## Acid-extracted nuclear proteins of naive versus primed human H9 embryonic stem cells

H9 human embryonic stem cells were converted from the primed state, grown in Essential 8 medium, to the naive state over 12 passages in enhanced naive human stem cell medium. This medium contains inhibitors of MEK, GSK3, p38, JNK, PKC and Wnt signalling together with LIF and activin A. Histones and other basic nuclear proteins were recovered by acid extraction and compared by label-free mass spectrometry.

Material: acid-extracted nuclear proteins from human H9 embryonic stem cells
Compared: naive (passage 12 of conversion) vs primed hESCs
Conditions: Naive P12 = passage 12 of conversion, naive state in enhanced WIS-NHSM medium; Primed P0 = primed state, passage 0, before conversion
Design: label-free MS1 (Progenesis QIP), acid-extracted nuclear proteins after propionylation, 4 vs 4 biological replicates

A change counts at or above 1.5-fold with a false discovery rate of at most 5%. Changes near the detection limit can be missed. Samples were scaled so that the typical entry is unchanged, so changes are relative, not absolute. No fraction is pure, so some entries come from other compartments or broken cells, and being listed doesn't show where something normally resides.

Of 114 proteins tested, 8 were higher and 15 lower in “Naive P12” than in “Primed P0”.

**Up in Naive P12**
H1-1 (Histone H1.1)  110×, 4/4 agree
VIM/DES (Vimentin)  53×, 4/4 agree
DDX27 (Probable ATP-dependent RNA helicase DDX27)  9.3×, 4/4 agree
RBMX/RBMXL1 (RNA-binding motif protein, X chromosome)  3.2×, 4/4 agree
RPL35 (Large ribosomal subunit protein uL29)  2.6×, 4/4 agree
COX5A (Cytochrome c oxidase subunit 5A, mitochondrial)  2.1×, 4/4 agree
RPS27A/UBA52 (Ubiquitin-ribosomal protein eS31 fusion protein)  2×, 4/4 agree
RPL23 (Large ribosomal subunit protein uL14)  1.6×, 4/4 agree

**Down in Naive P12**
CBX5 (Chromobox protein homolog 5)  17×, 4/4 agree
NUCKS1 (Nuclear ubiquitous casein and cyclin-dependent kinase substrate 1)  15×, 4/4 agree
MACROH2A2 (Core histone macro-H2A.2)  12×, 4/4 agree
MACROH2A1 (Core histone macro-H2A.1)  5.1×, 4/4 agree
HMGA2 (High mobility group protein HMGI-C)  4.4×, 4/4 agree
H1-10 (Histone H1.10)  4.1×, 4/4 agree
PSIP1 (PC4 and SFRS1-interacting protein)  3.5×, 4/4 agree
THRAP3 (Thyroid hormone receptor-associated protein 3)  2.2×, 4/4 agree
HMGN2 (Non-histone chromosomal protein HMG-17)  2.1×, 4/4 agree
H1-2 (Histone H1.2)  1.9×, 4/4 agree
HMGN1 (Non-histone chromosomal protein HMG-14)  1.9×, 4/4 agree
H3C1/H3-4/H3-5 (Histone H3.1)  1.8×, 4/4 agree
RALY (RNA-binding protein Raly)  1.6×, 4/4 agree
H2AX (Histone H2AX)  1.6×, 4/4 agree
H1-4/H1-3 (Histone H1.4)  1.5×, 4/4 agree

Chromatin proteins fall in naive cells, including the heterochromatin protein HP1α (CBX5), both macroH2A variants, HMGA2 and NUCKS1. Several ribosomal proteins and the respiratory-chain subunit COX5A rise, in line with higher translation and oxidative metabolism in naive pluripotency. The very large increases for histone H1.1 and vimentin start from near-undetectable levels in primed cells, so their exact size is imprecise. Because the two states are grown in entirely different media, the differences reflect the whole culture regime. The four replicates per state are parallel cultures of the single H9 cell line.